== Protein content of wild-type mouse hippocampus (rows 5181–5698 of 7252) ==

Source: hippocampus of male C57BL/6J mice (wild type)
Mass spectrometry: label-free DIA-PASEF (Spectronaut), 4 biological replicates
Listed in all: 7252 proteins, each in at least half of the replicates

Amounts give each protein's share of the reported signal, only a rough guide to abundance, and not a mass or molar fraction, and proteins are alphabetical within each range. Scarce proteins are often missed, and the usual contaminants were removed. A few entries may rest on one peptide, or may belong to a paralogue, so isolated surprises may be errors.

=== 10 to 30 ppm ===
Symbol	Protein
0610012G03Rik	RIKEN cDNA 0610012G03 gene
5031439G07Rik	Isoform of Q3UE31, RIKEN cDNA 5031439G07 gene
Aagab	Alpha- and gamma-adaptin-binding protein p34
Aar2	Protein AAR2 homolog
Aatk	Serine/threonine-protein kinase LMTK1
Abca5	Cholesterol transporter ABCA5
Abca7	ATP-binding cassette sub-family A member 7
Abcb6	ATP-binding cassette sub-family B member 6
Abcc4	ATP-binding cassette sub-family C member 4
Abcg1	ATP-binding cassette sub-family G member 1
Abhd10	Palmitoyl-protein thioesterase ABHD10, mitochondrial
Abhd3	Phospholipase ABHD3
Abl1	Tyrosine-protein kinase ABL1
Acap3	ArfGAP with coiled-coil, ankyrin repeat and PH domains 3
Acot8	Acyl-coenzyme A thioesterase 8
Actmap	Actin maturation protease
Adam9	Disintegrin and metalloproteinase domain-containing protein 9
Adpgk	ADP-dependent glucokinase
Adprm	Manganese-dependent ADP-ribose/CDP-alcohol diphosphatase
Aff4	AF4/FMR2 family member 4
Ago3	Protein argonaute-3
Agtpbp1	Cytosolic carboxypeptidase 1
Ahdc1	Transcription factor Gibbin
Aida	Axin interactor, dorsalization-associated protein
Akap6	A kinase (PRKA) anchor protein 6
Akt2	RAC-beta serine/threonine-protein kinase
Aktip	AKT-interacting protein
Alg11	GDP-Man:Man(3)GlcNAc(2)-PP-Dol alpha-1,2-mannosyltransferase
Alkbh5	RNA demethylase ALKBH5
Amigo1	Amphoterin-induced protein 1
Anapc5	Anaphase-promoting complex subunit 5
Ankrd13a	Ankyrin repeat domain-containing protein 13A
Ankrd46	Ankyrin repeat domain-containing protein 46
Anxa1	Annexin A1
Apip	Methylthioribulose-1-phosphate dehydratase
Arc	Activity-regulated cytoskeleton-associated protein
Arg2	Arginase-2, mitochondrial
Arhgef28	Rho guanine nucleotide exchange factor 28
Arid2	AT-rich interactive domain-containing protein 2
Arih2	E3 ubiquitin-protein ligase ARIH2
Arl5a	ADP-ribosylation factor-like protein 5A
As3mt	Arsenite methyltransferase
Asah2	Neutral ceramidase
Ash2l	Set1/Ash2 histone methyltransferase complex subunit ASH2
Asphd1	Aspartate beta-hydroxylase domain-containing protein 1
Atg2a	Autophagy-related protein 2 homolog A
Atp8a2	Phospholipid-transporting ATPase IB
Atpaf2	ATP synthase mitochondrial F1 complex assembly factor 2
B3gat3	Galactosylgalactosylxylosylprotein 3-beta-glucuronosyltransferase 3
B3glct	Beta-1,3-glucosyltransferase
Bace1	Beta-secretase 1
Bad	Bcl2-associated agonist of cell death
Bbs1	BBSome complex member BBS1
Bbs4	BBSome complex member BBS4
Bcas2	Pre-mRNA-splicing factor SPF27
Bicd2	Protein bicaudal D homolog 2
Bloc1s4	Biogenesis of lysosome-related organelles complex 1 subunit 4
Bloc1s6	Biogenesis of lysosome-related organelles complex 1 subunit 6
Bmal1	Basic helix-loop-helix ARNT-like protein 1
Borcs5	BLOC-1-related complex subunit 5
Brinp3	BMP/retinoic acid-inducible neural-specific protein 3
Bscl2	Seipin
Cachd1	VWFA and cache domain-containing protein 1
Camkmt	Calmodulin-lysine N-methyltransferase
Casp3	Caspase-3
Cbll1	E3 ubiquitin-protein ligase Hakai
Cc2d1b	Coiled-coil and C2 domain-containing protein 1B
Ccdc90b	Coiled-coil domain-containing protein 90B, mitochondrial
Ccn3	CCN family member 3
Cdh5	Cadherin-5
Cdh9	Cadherin-9
Cdk5r2	Cyclin-dependent kinase 5 activator 2
Cdk5rap3	CDK5 regulatory subunit-associated protein 3
Cdk9	Cyclin-dependent kinase 9
Celf6	CUGBP Elav-like family member 6
Cemip2	Cell surface hyaluronidase
Cep41	Centrosomal protein of 41 kDa
Cerk	Ceramide kinase
Chchd4	Mitochondrial intermembrane space import and assembly protein 40
Chd5	Chromodomain-helicase-DNA-binding protein 5
Chmp1b2	Charged multivesicular body protein 1B2
Clock	Circadian locomoter output cycles protein kaput
Clptm1l	Lipid scramblase CLPTM1L
Cnnm1	Metal transporter CNNM1
Cnnm4	Metal transporter CNNM4
Cnot3	CCR4-NOT transcription complex subunit 3
Cnpy4	Protein canopy homolog 4
Cog5	Conserved oligomeric Golgi complex subunit 5
Commd8	COMM domain-containing protein 8
Cp	Ceruloplasmin
Creld2	Protein disulfide isomerase Creld2
Crtc3	CREB-regulated transcription coactivator 3
Csmd1	CUB and sushi domain-containing protein 1
Csmd2	CUB and Sushi multiple domains 2
Ctdsp1	Carboxy-terminal domain RNA polymerase II polypeptide A small phosphatase 1
Ctnna1	Catenin alpha-1
Cul9	Cullin-9
Cxadr	Coxsackievirus and adenovirus receptor homolog
Cxxc1	CXXC-type zinc finger protein 1
Cyb5r4	Cytochrome b5 reductase 4
Cyp4x1	Cytochrome P450 4X1
Dact3	Dapper homolog 3
Dapk1	Death-associated protein kinase 1
Dapk3	Death-associated protein kinase 3
Dbh	Dopamine beta-hydroxylase
Dbr1	Lariat debranching enzyme
Dcn	Decorin
Dcxr	L-xylulose reductase
Ddx23	DEAD (Asp-Glu-Ala-Asp) box polypeptide 23
Decr2	Peroxisomal 2,4-dienoyl-CoA reductase [(3E)-enoyl-CoA-producing]
Dennd4b	DENN domain-containing protein 4B
Dgcr2	Integral membrane protein DGCR2/IDD
Dhx38	DEAH (Asp-Glu-Ala-His) box polypeptide 38
Dnajb12	DnaJ homolog subfamily B member 12
Dnajc10	DnaJ homolog subfamily C member 10
Dnajc17	DnaJ homolog subfamily C member 17
Dnajc27	DnaJ homolog subfamily C member 27
Dph2	2-(3-amino-3-carboxypropyl)histidine synthase subunit 2
Dph5	Diphthine methyl ester synthase
Dsp	Desmoplakin
Ece1	Endothelin-converting enzyme 1
Ece2/Eef1akmt4-Ece2	Endothelin-converting enzyme 2
Edc4	Isoform of Q3UJB9, Enhancer of mRNA decapping 4, isoform CRA_b
Edil3	EGF-like repeat and discoidin I-like domain-containing protein 3
Eeig1	Early estrogen-induced gene 1 protein
Efnb1	Ephrin-B1
Ehmt2	Histone-lysine N-methyltransferase EHMT2
Eif2a	Eukaryotic translation initiation factor 2A
Elac2	Zinc phosphodiesterase ELAC protein 2
Erf	ETS domain-containing transcription factor ERF
Ero1a	ERO1-like protein alpha
Esam	Endothelial cell-selective adhesion molecule
Esyt1	Extended synaptotagmin-1
Evl	Ena/VASP-like protein
Exd2	Exonuclease 3'-5' domain-containing protein 2
Exosc7	Exosome complex exonuclease RRP42
Fam163b	Protein FAM163B
Fam217b	Family with sequence similarity 217, member B
Fam98c	Family with sequence similarity 98, member C
Fars2	Phenylalanine--tRNA ligase, mitochondrial
Fbln5	Fibulin-5
Fbxl20	F-box/LRR-repeat protein 20
Fermt3	Fermitin family homolog 3
Fhip1b	FHF complex subunit HOOK-interacting protein 1B
Fip1l1	Pre-mRNA 3'-end-processing factor FIP1
Fkbpl	FK506-binding protein-like
Flrt2	Leucine-rich repeat transmembrane protein FLRT2
Fn1	Isoform of P11276, Fibronectin
Fry	Protein furry homolog
Fryl	FRY-like transcription coactivator
Gal	Galanin peptides
Galnt2	Polypeptide N-acetylgalactosaminyltransferase 2
Gatad2a	Transcriptional repressor p66 alpha
Gca	Grancalcin
Gdpd5	Glycerophosphodiester phosphodiesterase domain-containing protein 5
Glyctk	Isoform of Q8QZY2, Glycerate kinase
Gm17949	Predicted gene, 17949
Gm29609	Predicted gene 29609
Gm56451	Predicted gene, 56451
Gne	Bifunctional UDP-N-acetylglucosamine 2-epimerase/N-acetylmannosamine kinase
Gng5	Guanine nucleotide-binding protein G(I)/G(S)/G(O) subunit gamma-5
Gns	N-acetylglucosamine-6-sulfatase
Gopc	Golgi-associated PDZ and coiled-coil motif-containing protein
Gorasp1	Golgi reassembly-stacking protein 1
Gprasp2	G-protein coupled receptor-associated sorting protein 2
Grik5	Glutamate receptor ionotropic, kainate 5
Grip1	Glutamate receptor-interacting protein 1
Grk5	G protein-coupled receptor kinase 5
Grm4	Metabotropic glutamate receptor 4
Grsf1	G-rich sequence factor 1
Gtf2e2	General transcription factor IIE subunit 2
Gucy1a1	Guanylate cyclase soluble subunit alpha-1
Hdac1	Histone deacetylase 1
Herc3	Hect domain and RLD 3
Higd1a	HIG1 domain family member 1A, mitochondrial
Hivep2	Transcription factor HIVEP2
Igdcc4	Immunoglobulin superfamily DCC subclass member 4
Igfbp4	Insulin-like growth factor-binding protein 4
Ikbkg	NF-kappa-B essential modulator
Il18	Interleukin-18
Il1rapl1	Isoform of P59823, Interleukin-1 receptor accessory protein-like 1
Ilkap	Integrin-linked kinase-associated serine/threonine phosphatase 2C
Ints3	Integrator complex subunit 3
Iqcb1	IQ calmodulin-binding motif-containing protein 1
Irf2bpl	Probable E3 ubiquitin-protein ligase IRF2BPL
Islr	Immunoglobulin superfamily containing leucine-rich repeat protein
Itga6	Integrin alpha-6
Itgam	Isoform of P05555, Integrin alpha-M
Kank3	KN motif and ankyrin repeat domain-containing protein 3
Kbtbd2	Kelch repeat and BTB domain-containing protein 2
Kcna6	Potassium voltage-gated channel subfamily A member 6
Kcnd3	A-type voltage-gated potassium channel KCND3
Kcnh7	Voltage-gated inwardly rectifying potassium channel KCNH7
Kcnj4	Inward rectifier potassium channel 4
Kcnq3	Potassium voltage-gated channel subfamily KQT member 3
Kif1b	Kinesin-like protein KIF1B
Klhdc10	Kelch domain-containing protein 10
Klhdc2	Kelch domain-containing protein 2
Klhl2	Kelch-like protein 2
Lage3	EKC/KEOPS complex subunit Lage3
Ldhd	Probable D-lactate dehydrogenase, mitochondrial
Lgi2	Leucine-rich repeat LGI family member 2
Lima1	LIM domain and actin-binding protein 1
Llgl2	LLGL scribble cell polarity complex component 2
Lrfn1	Leucine-rich repeat and fibronectin type III domain-containing protein 1
Lrrc20	Leucine-rich repeat-containing protein 20
Lrrc8b	Volume-regulated anion channel subunit LRRC8B
Lrtm2	Leucine-rich repeat and transmembrane domain-containing protein 2
Lsm2	U6 snRNA-associated Sm-like protein LSm2
Luc7l3	Luc7-like protein 3
Lyst	Isoform of P97412, Lysosomal trafficking regulator, isoform CRA_a
Mad1l1	Mitotic spindle assembly checkpoint protein MAD1
Maea	E3 ubiquitin-protein transferase MAEA
Maged1	Melanoma-associated antigen D1
Magt1	Dolichyl-diphosphooligosaccharide--protein glycosyltransferase subunit MAGT1
Map3k5	Mitogen-activated protein kinase kinase kinase 5
Mapkap1	Target of rapamycin complex 2 subunit MAPKAP1
Mast1	Microtubule-associated serine/threonine-protein kinase 1
Matn4	Matrilin-4
Mavs	Mitochondrial antiviral-signaling protein
Mboat2	Membrane-bound glycerophospholipid O-acyltransferase 2
Med24	Mediator of RNA polymerase II transcription subunit 24
Med9	Mediator of RNA polymerase II transcription subunit 9
Mef2a	Myocyte-specific enhancer factor 2A
Megf10	Multiple epidermal growth factor-like domains protein 10
Mfge8	Lactadherin
Mfn1	Mitofusin-1
Mgrn1	E3 ubiquitin-protein ligase MGRN1
Mia3	Isoform of Q8BI84, Transport and Golgi organization protein 1 homolog
Micos10	MICOS complex subunit Mic10
Mindy1	Ubiquitin carboxyl-terminal hydrolase MINDY-1
Mipep	Mitochondrial intermediate peptidase
Mix23	Protein MIX23
Mkln1	Muskelin
Mlst8	Target of rapamycin complex subunit LST8
Mmp17	Matrix metalloproteinase-17
Mms19	MMS19 nucleotide excision repair protein homolog
Mon1b	Vacuolar fusion protein MON1 homolog B
Mrpl27	Large ribosomal subunit protein bL27m
Mrpl34	Large ribosomal subunit protein bL34m
Mrpl4	Large ribosomal subunit protein uL4m
Mrps15	Small ribosomal subunit protein uS15m
Mrps25	Small ribosomal subunit protein mS25
Mrps26	Small ribosomal subunit protein mS26
Mrps35	Small ribosomal subunit protein mS35
Mrps7	Small ribosomal subunit protein uS7m
Mrto4	mRNA turnover protein 4 homolog
Msi1	RNA-binding protein Musashi homolog 1
Mtif3	Translation initiation factor IF-3, mitochondrial
Mtmr3	Phosphatidylinositol-3,5-bisphosphate 3-phosphatase MTMR3
Mtmr6	Phosphatidylinositol-3,5-bisphosphate 3-phosphatase MTMR6
Mto1	5-taurinomethyluridine-[tRNA] synthase subunit MTO1, mitochondrial
Mtpap	Poly(A) RNA polymerase, mitochondrial
Mtr	Methionine synthase
Mtrex	Exosome RNA helicase MTR4
Mtrf1l	Peptide chain release factor 1-like, mitochondrial
Mtss1	Protein MTSS 1
Mvk	Mevalonate kinase
Myo9a	Unconventional myosin-IXa
Myof	Myoferlin
N4bp1	NEDD4-binding protein 1
Nadk	NAD kinase
Nasp	Nuclear autoantigenic sperm protein
Nat8l	N-acetylaspartate synthetase
Ncoa7	Nuclear receptor coactivator 7
Ndufaf6	NADH dehydrogenase (ubiquinone) complex I, assembly factor 6
Nek9	Serine/threonine-protein kinase Nek9
Neo1	Isoform of P97798, Neogenin
Neu4	Sialidase-4
Nfat5	Nuclear factor of activated T-cells 5
Nfic	Nuclear factor 1 C-type
Nfyc	Nuclear transcription factor Y subunit gamma
Nhsl1	Isoform of Q8CAF4, NHS-like protein 1
Nme7	Nucleoside diphosphate kinase homolog 7
Nprl2	GATOR1 complex protein NPRL2
Nrbf2	Nuclear receptor-binding factor 2
Nrip3	Nuclear receptor-interacting protein 3
Nsg1	Neuronal vesicle trafficking-associated protein 1
Nsg2	Neuronal vesicle trafficking-associated protein 2
Nub1	NEDD8 ultimate buster 1
Nucb2	Nucleobindin-2
Nudt18	8-oxo-dGDP phosphatase NUDT18
Nudt19	Acyl-coenzyme A diphosphatase NUDT19
Nufip2	FMR1-interacting protein NUFIP2
Nup214	Nuclear pore complex protein Nup214
Nup54	Nuclear pore complex protein Nup54
Nup98	Isoform of Q6PFD9, Nuclear pore complex protein Nup98-Nup96
Nvl	Nuclear valosin-containing protein-like
Nwd1	NACHT domain- and WD repeat-containing protein 1
Osbpl3	Isoform of Q9DBS9, Oxysterol-binding protein
Osbpl7	Oxysterol-binding protein
Osbpl9	Oxysterol-binding protein-related protein 9
Oxld1	Oxidoreductase-like domain-containing protein 1
Pald1	Paladin
Pank2	Pantothenate kinase 2, mitochondrial
Panx2	Pannexin-2
Pard3	Partitioning defective 3 homolog
Parva	Alpha-parvin
Pbx1	Pre-B-cell leukemia transcription factor 1
Pcdhga11	Protocadherin gamma A11
Pcif1	mRNA (2'-O-methyladenosine-N(6)-)-methyltransferase
Pdcl3	Phosducin-like protein 3
Pde8a	High affinity cAMP-specific and IBMX-insensitive 3',5'-cyclic phosphodiesterase 8A
Pde8b	High affinity cAMP-specific and IBMX-insensitive 3',5'-cyclic phosphodiesterase 8B
Pds5b	Sister chromatid cohesion protein PDS5 homolog B
Pdzd8	PDZ domain-containing protein 8
Pelo	Protein pelota homolog
Pex19	Peroxisomal biogenesis factor 19
Pex6	Peroxisomal ATPase PEX6
Pf4	Platelet factor 4
Phf2	Lysine-specific demethylase PHF2
Phka2	Phosphorylase b kinase regulatory subunit alpha, liver isoform
Pik3c2a	Phosphatidylinositol 4-phosphate 3-kinase C2 domain-containing subunit alpha
Pin4	Peptidyl-prolyl cis-trans isomerase NIMA-interacting 4
Plekha1	Pleckstrin homology domain-containing family A member 1
Plekhb2	Pleckstrin homology domain-containing family B member 2
Plekho2	Pleckstrin homology domain-containing family O member 2
Pnck	Calcium/calmodulin-dependent protein kinase type 1B
Pnma8b	PNMA family member 8B
Pnpla6	Patatin-like phospholipase domain-containing protein 6
Polr1d	DNA-directed RNA polymerases I and III subunit RPAC2
Ppcdc	Phosphopantothenoylcysteine decarboxylase
Ppfibp1	Liprin-beta-1
Ppie	Peptidyl-prolyl cis-trans isomerase E
Ppil3	Peptidyl-prolyl cis-trans isomerase-like 3
Ppip5k1	Inositol hexakisphosphate and diphosphoinositol-pentakisphosphate kinase 1
Ppm1k	Protein phosphatase Mn(2+)-dependent 1K
Ppp1r16a	Protein phosphatase 1 regulatory subunit 16A
Ppp1r3d	Protein phosphatase 1 regulatory subunit
Ppwd1	Peptidylprolyl isomerase domain and WD repeat-containing protein 1
Prdm8	PR domain zinc finger protein 8
Prex2	Phosphatidylinositol 3,4,5-trisphosphate-dependent Rac exchanger 2 protein
Prkg1	cGMP-dependent protein kinase 1
Prmt9	Protein arginine N-methyltransferase 9
Prom1	Prominin-1
Prpf3	U4/U6 small nuclear ribonucleoprotein Prp3
Prpf38a	Pre-mRNA-splicing factor 38A
Prrc2a	Protein PRRC2A
Psmd10	26S proteasome non-ATPase regulatory subunit 10
Ptar1	Protein prenyltransferase alpha subunit repeat-containing 1
Ptcd2	Pentatricopeptide repeat-containing protein 2, mitochondrial
Ptk7	Inactive tyrosine-protein kinase 7
Ptprf	Receptor-type tyrosine-protein phosphatase F
Q5EBG8	Uncharacterized protein C1orf50 homolog
Q91WE4	UPF0729 protein C18orf32 homolog
Q9CPS8	Small membrane A-kinase anchor protein
Rab3ip	Isoform of Q68EF0, RAB3A interacting protein, isoform CRA_b
Rabepk	Rab9 effector protein with kelch motifs
Rabl2	Rab-like protein 2A
Radil	Ras-associating and dilute domain-containing protein
Ralgps1	Ras-specific guanine nucleotide-releasing factor RalGPS1
Ralgps2	Ras-specific guanine nucleotide-releasing factor RalGPS2
Ranbp10	Ran-binding protein 10
Rasgrp2	RAS guanyl-releasing protein 2
Rassf2	Ras association domain-containing protein 2
Raver1	Ribonucleoprotein PTB-binding 1
Rbm22	Pre-mRNA-splicing factor RBM22
Rbm42	RNA-binding protein 42
Retreg2	Reticulophagy regulator 2
Rfk	Riboflavin kinase
Rfx3	Transcription factor RFX3
Rit2	GTP-binding protein Rit2
Rlig1	RNA ligase 1
Rnaseh2b	Ribonuclease H2 subunit B
Rnf123	E3 ubiquitin-protein ligase RNF123
Rnf150	RING finger protein 150
Rnf157	E3 ubiquitin ligase Rnf157
Rock1	Rho-associated protein kinase 1
Rpp30	Ribonuclease P protein subunit p30
Rsf1	Remodeling and spacing factor 1
Rsl1d1	Ribosomal L1 domain-containing protein 1
Rwdd4	RWD domain-containing protein 4
S100a4	Protein S100-A4
Scd2	Stearoyl-CoA desaturase 2
Scrib	Protein scribble homolog
Sdhaf1	Succinate dehydrogenase assembly factor 1, mitochondrial
Sdhaf2	Succinate dehydrogenase assembly factor 2, mitochondrial
Sec11a	Signal peptidase complex catalytic subunit SEC11A
Sec14l1	SEC14-like protein 1
Selenos	Selenoprotein S
Senp3	Sentrin-specific protease 3
Serpine2	Glia-derived nexin
Sestd1	SEC14 domain and spectrin repeat-containing protein 1
Sf3a3	Splicing factor 3A subunit 3
Sgpp1	Sphingosine-1-phosphate phosphatase 1
Sh3pxd2b	SH3 and PX domain-containing protein 2B
Sh3rf1	E3 ubiquitin-protein ligase SH3RF1
Shoc2	Leucine-rich repeat protein SHOC-2
Shpk	Sedoheptulokinase
Sigmar1	Sigma non-opioid intracellular receptor 1
Sike1	Suppressor of IKBKE 1
Sin3b	Paired amphipathic helix protein Sin3b
Sipa1l3	Signal-induced proliferation-associated 1-like protein 3
Skic2	Superkiller complex protein 2
Slain2	SLAIN motif-containing protein 2
Slc15a2	Solute carrier family 15 member 2
Slc25a35	Solute carrier family 25 member 35
Slc25a40	Mitochondrial glutathione transporter SLC25A40
Slc30a6	Zinc transporter 6
Slc35f1	Solute carrier family 35 member F1
Slc38a1	Sodium-coupled neutral amino acid symporter 1
Slc4a1ap	Solute carrier family 4 (anion exchanger), member 1, adaptor protein
Slc9a7	Sodium/hydrogen exchanger 7
Slco1c1	Solute carrier organic anion transporter family member 1C1
Slit1	Isoform of Q80TR4, Slit homolog 1 protein
Slitrk1	SLIT and NTRK-like protein 1
Slitrk3	SLIT and NTRK-like protein 3
Smchd1	Structural maintenance of chromosomes flexible hinge domain-containing protein 1
Smg8	Nonsense-mediated mRNA decay factor SMG8
Smndc1	Survival of motor neuron-related-splicing factor 30
Smug1	Single-strand selective monofunctional uracil DNA glycosylase
Soat1	Sterol O-acyltransferase 1
Sorbs3	Vinexin
Sox10	Transcription factor SOX-10
Spag1	Sperm-associated antigen 1
Specc1l	Cytospin-A
Spryd3	SPRY domain-containing 3
Sptlc2	Serine palmitoyltransferase 2
Srgap1	SLIT-ROBO Rho GTPase-activating protein 1
Srrm1	Serine/arginine repetitive matrix protein 1
Srsf2	Serine/arginine-rich splicing factor 2
St7	Suppressor of tumorigenicity 7 protein
Stac2	SH3 and cysteine-rich domain-containing protein 2
Stard10	START domain-containing protein 10
Stat5b	Signal transducer and activator of transcription 5B
Stn1	CST complex subunit STN1
Supt6h	Transcription elongation factor SPT6
Surf1	Surfeit locus protein 1
Sympk	Symplekin
Syt17	Synaptotagmin-17
Taf15	TAF15 RNA polymerase II, TATA box binding protein (TBP)-associated factor
Tamalin	General receptor for phosphoinositides 1-associated scaffold protein
Tars2	Threonine--tRNA ligase, mitochondrial
Tbc1d10a	TBC1 domain family member 10A
Tbc1d25	Isoform of A1A5B6, TBC1 domain family member 25
Tbkbp1	TANK-binding kinase 1-binding protein 1
Tcf25	Ribosome quality control complex subunit TCF25
Tdrd7	Tudor domain-containing protein 7
Telo2	Telomere length regulation protein TEL2 homolog
Tesk1	Dual specificity testis-specific protein kinase 1
Thoc6	THO complex subunit 6 homolog
Tiam1	Isoform of Q60610, T-cell lymphoma invasion and metastasis 1
Tkfc	Triokinase/FMN cyclase
Tmem214	Transmembrane protein 214
Tmem240	Transmembrane protein 240
Tmem243	Isoform of B2RVB9, MCG1490, isoform CRA_a
Tmem41b	Transmembrane protein 41B
Tmem47	Transmembrane protein 47
Tmem70	Transmembrane protein 70, mitochondrial
Tnfaip8l2	Tumor necrosis factor alpha-induced protein 8-like protein 2
Tomm5	Mitochondrial import receptor subunit TOM5 homolog
Tp53bp2	Apoptosis-stimulating of p53 protein 2
Tram1l1	Translocating chain-associated membrane protein 1-like 1
Trhde	Thyrotropin-releasing hormone-degrading ectoenzyme
Trip11	Thyroid hormone receptor interactor 11
Trmt10c	tRNA methyltransferase 10 homolog C
Trmt6	tRNA (adenine(58)-N(1))-methyltransferase non-catalytic subunit TRM6
Trmu	Mitochondrial tRNA-specific 2-thiouridylase 1
Tspan6	Tetraspanin-6
Ttbk2	Tau-tubulin kinase 2
Tub	Tubby protein
Tubg2	Tubulin gamma-2 chain
Tubgcp3	Gamma-tubulin complex component 3
Txlna	Alpha-taxilin
Txnl4a	Thioredoxin-like protein 4A
Tyw3	tRNA wybutosine-synthesizing protein 3 homolog
U2af1l4	Splicing factor U2AF 26 kDa subunit
Uap1	Isoform of Q91YN5, UDP-N-acetylhexosamine pyrophosphorylase
Ubac1	Ubiquitin-associated domain-containing protein 1
Ube2j2	Ubiquitin-conjugating enzyme E2 J2
Ube2v2	Ubiquitin-conjugating enzyme E2 variant 2
Ube4a	Isoform of E9Q735, Ubiquitin conjugation factor E4 A
Ubr2	E3 ubiquitin-protein ligase UBR2
Ubxn4	Isoform of Q8VCH8, UBX domain containing 2, isoform CRA_a
Uevld	Ubiquitin-conjugating enzyme E2 variant 3
Uhrf2	E3 ubiquitin-protein ligase UHRF2
Unc119	Protein unc-119 homolog A
Unc13c	Protein unc-13 homolog C
Unc80	Protein unc-80 homolog
Usf1	Upstream stimulatory factor 1
Usp10	Ubiquitin carboxyl-terminal hydrolase 10
Usp12	Ubiquitin carboxyl-terminal hydrolase 12
Usp24	Ubiquitin carboxyl-terminal hydrolase 24
Usp47	Ubiquitin carboxyl-terminal hydrolase 47
Uvrag	UV radiation resistance-associated protein
Vezt	Vezatin
Vip	VIP peptides
Vkorc1l1	Vitamin K epoxide reductase complex subunit 1-like protein 1
Vps26c	Vacuolar protein sorting-associated protein 26C
Vps37b	Vacuolar protein sorting-associated protein 37B
Vwa5b1	von Willebrand factor A domain-containing protein 5B1
Wdr18	WD repeat-containing protein 18
Wdr35	WD repeat-containing protein 35
Wdr45b	WD repeat domain phosphoinositide-interacting protein 3
Wdr5	WD repeat-containing protein 5
Wdr6	tRNA (34-2'-O)-methyltransferase regulator WDR6
Wwp1	NEDD4-like E3 ubiquitin-protein ligase WWP1
Xpnpep3	Xaa-Pro aminopeptidase 3
Xrn1	Isoform of P97789, 5'-3' exoribonuclease 1
Yars2	Tyrosine--tRNA ligase, mitochondrial
Ydjc	Carbohydrate deacetylase
Yes1	Tyrosine-protein kinase Yes
Ypel5	Protein yippee-like 5
Ythdc1	YTH domain-containing protein 1
Yy1	Transcriptional repressor protein YY1
Zc3h7b	Zinc finger CCCH type-containing 7B
Zc3hav1	Zinc finger CCCH-type antiviral protein 1
Zcchc18	Zinc finger CCHC domain-containing protein 18
Zfp185	Isoform of Q62394, Zinc finger protein 185
Zkscan16	Zinc finger with KRAB and SCAN domains 16
Zmat2	Zinc finger matrin-type protein 2
Zmym3	Zinc finger MYM-type protein 3
Znf365	Protein ZNF365
Znf512	Zinc finger protein 512
Znfx1	NFX1-type zinc finger-containing protein 1
Znrf1	E3 ubiquitin-protein ligase ZNRF1
Zrsr2-ps1	U2 small nuclear ribonucleoprotein auxiliary factor 35 kDa subunit-related protein 2-like
Zyg11b	Protein zyg-11 homolog B